## BioID neighbourhood of ADAR1 p150 in interferon-alpha-treated human Flp-In T-REx 293 cells

BirA*-tagged ADAR1 p150, the cytoplasmic, interferon-inducible isoform of the dsRNA-editing enzyme ADAR1, was expressed in human Flp-In T-REx 293 cells. Its biotinylated neighbours were purified and compared with those of BirA-GFP. Both lines were treated with interferon alpha 2a (2000 IU/ml) to induce an antiviral state.

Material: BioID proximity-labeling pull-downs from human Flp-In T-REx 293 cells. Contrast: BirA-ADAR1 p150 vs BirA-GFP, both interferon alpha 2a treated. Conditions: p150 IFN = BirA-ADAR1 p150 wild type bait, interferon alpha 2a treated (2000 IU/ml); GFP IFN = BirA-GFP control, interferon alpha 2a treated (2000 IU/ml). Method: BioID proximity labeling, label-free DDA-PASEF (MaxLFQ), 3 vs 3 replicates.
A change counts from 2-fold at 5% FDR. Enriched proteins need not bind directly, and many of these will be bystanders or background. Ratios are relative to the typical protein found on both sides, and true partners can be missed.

Of 501 proteins compared, 123 were enriched.

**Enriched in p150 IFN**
gene name	accession	protein	factor	same direction in	q
LSM14A	Q8ND56	Protein LSM14 homolog A	6.1x	3/3	5e-07
STAU1	O95793	Double-stranded RNA-binding protein Staufen homolog 1	6x	3/3	8e-07
DHX9	Q08211	ATP-dependent RNA helicase A	5.4x	3/3	4e-06
UBAP2L	Q14157	Ubiquitin-associated protein 2-like	5.2x	3/3	8e-07
EIF4ENIF1	Q9NRA8	Eukaryotic translation initiation factor 4E transporter	5.1x	3/3	6e-07
SERBP1	Q8NC51	SERPINE1 mRNA-binding protein 1	4.5x	3/3	4e-06
ANKHD1	Q8IWZ3	Ankyrin repeat and KH domain-containing protein 1	4.5x	3/3	2e-06
UBAP2	Q5T6F2	Ubiquitin-associated protein 2	4.1x	3/3	4e-06
PRRC2A	P48634	Protein PRRC2A	4x	3/3	2e-06
CSDE1	O75534	Cold shock domain-containing protein E1	4x	3/3	4e-06
ANKRD17	O75179	Ankyrin repeat domain-containing protein 17	3.9x	3/3	2e-06
PCBP1	Q15365	Poly(rC)-binding protein 1	3.7x	3/3	6e-06
PCBP2	Q15366	Poly(rC)-binding protein 2	3.7x	3/3	2e-06
GIGYF2	Q6Y7W6	GRB10-interacting GYF protein 2	3.2x	3/3	6e-06
TNRC6B	Q9UPQ9	Trinucleotide repeat-containing gene 6B protein	3x	3/3	4e-06
ATXN2L	Q8WWM7	Ataxin-2-like protein	2.9x	3/3	6e-06
DVL2	O14641	Segment polarity protein dishevelled homolog DVL-2	2.7x	3/3	1e-05
HNRNPK	P61978	Heterogeneous nuclear ribonucleoprotein K	2.6x	3/3	3e-05
PRRC2C	Q9Y520	Protein PRRC2C	2.6x	3/3	2e-05
HNRNPM	P52272	Heterogeneous nuclear ribonucleoprotein M	2.6x	3/3	0.0001
NUFIP2	Q7Z417	FMR1-interacting protein NUFIP2	2.5x	3/3	2e-05
ZC3HAV1	Q7Z2W4	Zinc finger CCCH-type antiviral protein 1	2.5x	3/3	4e-05
PIH1D1	Q9NWS0	PIH1 domain-containing protein 1	2.5x	3/3	5e-05
PDAP1	Q13442	28 kDa heat- and acid-stable phosphoprotein	2.5x	3/3	0.0002
MTDH	Q86UE4	Protein LYRIC	2.4x	3/3	2e-05
DDX3X	O00571	ATP-dependent RNA helicase DDX3X	2.4x	3/3	0.0001
IPO7	O95373	Importin-7	2.3x	3/3	4e-05
PRRC2B	Q5JSZ5	Protein PRRC2B	2.3x	3/3	0.0001
HSPA1A	P0DMV8	Heat shock 70 kDa protein 1A	2.3x	3/3	2e-05
PABPC4	Q13310	Polyadenylate-binding protein 4	2.2x	3/3	3e-05
LARP1	Q6PKG0	La-related protein 1	2.1x	3/3	4e-05
STRAP	Q9Y3F4	Serine-threonine kinase receptor-associated protein	2.1x	3/3	2e-05
HNRNPA2B1	P22626	Heterogeneous nuclear ribonucleoproteins A2/B1	2.1x	3/3	0.0006
PFKP	Q01813	ATP-dependent 6-phosphofructokinase, platelet type	2x	3/3	0.0003

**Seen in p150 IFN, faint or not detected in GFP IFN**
gene name	accession	protein name	replicates detected
ADAR	P55265	Double-stranded RNA-specific adenosine deaminase	3/3
FUBP3	Q96I24	Far upstream element-binding protein 3	3/3
IGF2BP2	Q9Y6M1	Insulin-like growth factor 2 mRNA-binding protein 2	3/3
ILF3	Q12906	Interleukin enhancer-binding factor 3	3/3
RBMS1	P29558	RNA-binding motif, single-stranded-interacting protein 1	3/3
ESYT1	Q9BSJ8	Extended synaptotagmin-1	3/3
SYNCRIP	O60506	Heterogeneous nuclear ribonucleoprotein Q	3/3
ZFR	Q96KR1	Zinc finger RNA-binding protein	3/3
YTHDF2	Q9Y5A9	YTH domain-containing family protein 2	3/3
LARP4B	Q92615	La-related protein 4B	3/3
DCP1A	Q9NPI6	mRNA-decapping enzyme 1A	3/3
UPF1	Q92900	Regulator of nonsense transcripts 1	3/3
SNRPE	P62304	Small nuclear ribonucleoprotein E	3/3
FAM120A	Q9NZB2	Constitutive coactivator of PPAR-gamma-like protein 1	3/3
TFCP2	Q12800	Alpha-globin transcription factor CP2	3/3
NACA	E9PAV3	Nascent polypeptide-associated complex subunit alpha, muscle-specific form	3/3
CEP85	Q6P2H3	Centrosomal protein of 85 kDa	3/3
YTHDF3	Q7Z739	YTH domain-containing family protein 3	3/3
STAU2	Q9NUL3	Double-stranded RNA-binding protein Staufen homolog 2	3/3
TRIM25	Q14258	E3 ubiquitin/ISG15 ligase TRIM25	3/3
BRAP	Q7Z569	BRCA1-associated protein	3/3
TNRC6A	Q8NDV7	Trinucleotide repeat-containing gene 6A protein	3/3
IGF2BP1	Q9NZI8	Insulin-like growth factor 2 mRNA-binding protein 1	3/3
FXR2	P51116	RNA-binding protein FXR2	3/3
TNPO1	Q92973	Transportin-1	3/3
EIF4H	Q15056	Eukaryotic translation initiation factor 4H	3/3
PUM1	Q14671	Pumilio homolog 1	3/3
ATXN2	Q99700	Ataxin-2	3/3
HNRNPR	O43390	Heterogeneous nuclear ribonucleoprotein R	3/3
DVL3	Q92997	Segment polarity protein dishevelled homolog DVL-3	3/3
CLUH	O75153	Clustered mitochondria protein homolog	3/3
LARP4	Q71RC2	La-related protein 4	3/3
FAM193A	P78312	Protein FAM193A	3/3
WIPI2	Q9Y4P8	WD repeat domain phosphoinositide-interacting protein 2	3/3
LIMD1	Q9UGP4	LIM domain-containing protein 1	3/3
SRPK2	P78362	SRSF protein kinase 2	3/3
PRPF8	Q6P2Q9	Pre-mRNA-processing-splicing factor 8	3/3
ZNF598	Q86UK7	E3 ubiquitin-protein ligase ZNF598	3/3
RBBP7	Q16576	Histone-binding protein RBBP7	3/3
TXLNG	Q9NUQ3	Gamma-taxilin	3/3
SUB1	P53999	Activated RNA polymerase II transcriptional coactivator p15	3/3
HNRNPA3	P51991	Heterogeneous nuclear ribonucleoprotein A3	3/3
CCT7	Q99832	T-complex protein 1 subunit eta	3/3
TRIM56	Q9BRZ2	E3 ubiquitin-protein ligase TRIM56	3/3
MARS1	P56192	Methionine--tRNA ligase, cytoplasmic	3/3
RC3H1	Q5TC82	Roquin-1	3/3
NEDD1	Q8NHV4	Protein NEDD1	3/3
MAPRE1	Q15691	Microtubule-associated protein RP/EB family member 1	3/3
MEX3A	A1L020	RNA-binding protein MEX3A	3/3
HNRNPC	P07910	Heterogeneous nuclear ribonucleoproteins C1/C2	3/3
HBS1L	Q9Y450	HBS1-like protein	3/3
TUT4	Q5TAX3	Terminal uridylyltransferase 4	3/3
PABPC1	P11940	Polyadenylate-binding protein 1	3/3
FUS	P35637	RNA-binding protein FUS	3/3
HDAC1	Q13547	Histone deacetylase 1	3/3
MCM3	P25205	DNA replication licensing factor MCM3	3/3
TDRD3	Q9H7E2	Tudor domain-containing protein 3	3/3
ELAVL1	Q15717	ELAV-like protein 1	3/3
HNRNPDL	O14979	Heterogeneous nuclear ribonucleoprotein D-like	3/3
YTHDF1	Q9BYJ9	YTH domain-containing family protein 1	3/3
SECISBP2	Q96T21	Selenocysteine insertion sequence-binding protein 2	3/3
UNK	Q9C0B0	RING finger protein unkempt homolog	3/3
KTN1	Q86UP2	Kinectin	3/3
HSPH1	Q92598	Heat shock protein 105 kDa	3/3
R3HDM1	Q15032	R3H domain-containing protein 1	3/3
PFAS	O15067	Phosphoribosylformylglycinamidine synthase	3/3
IBTK	Q9P2D0	Inhibitor of Bruton tyrosine kinase	3/3
DDX19A	Q9NUU7	ATP-dependent RNA helicase DDX19A	3/3
PRUNE1	Q86TP1	Exopolyphosphatase PRUNE1	3/3
RPL3	P39023	Large ribosomal subunit protein uL3	3/3
PDLIM7	Q9NR12	PDZ and LIM domain protein 7	3/3
RRM2	P31350	Ribonucleoside-diphosphate reductase subunit M2	3/3
RPLP0	P05388	Large ribosomal subunit protein uL10	3/3
COPA	P53621	Coatomer subunit alpha	3/3
STIP1	P31948	Stress-induced-phosphoprotein 1	3/3
NMT1	P30419	Glycylpeptide N-tetradecanoyltransferase 1	3/3
RIOK1	Q9BRS2	Serine/threonine-protein kinase RIO1	3/3
RC3H2	Q9HBD1	Roquin-2	3/3
CCT6A	P40227	T-complex protein 1 subunit zeta	3/3
PGAM5	Q96HS1	Serine/threonine-protein phosphatase PGAM5, mitochondrial	3/3
RBMS2	Q15434	RNA-binding motif, single-stranded-interacting protein 2	3/3
PCBP3	P57721	Poly(rC)-binding protein 3	3/3
ABCF2	Q9UG63	ATP-binding cassette sub-family F member 2	3/3
SH3GL1	Q99961	Endophilin-A2	3/3
AFG2A	Q8NB90	ATPase family gene 2 protein homolog A	3/3
KIF14	Q15058	Kinesin-like protein KIF14	3/3
R3HDM2	Q9Y2K5	R3H domain-containing protein 2	3/3
TUT7	Q5VYS8	Terminal uridylyltransferase 7	3/3
TRIP6	Q15654	Thyroid receptor-interacting protein 6	3/3

Cytoplasmic mRNP, stress-granule and P-body proteins dominate, among them LSM14A, STAU1, UBAP2L, EIF4ENIF1, the decapping factor DCP1A and UPF1. The interferon-inducible antiviral protein ZC3HAV1 (ZAP) is modestly enriched.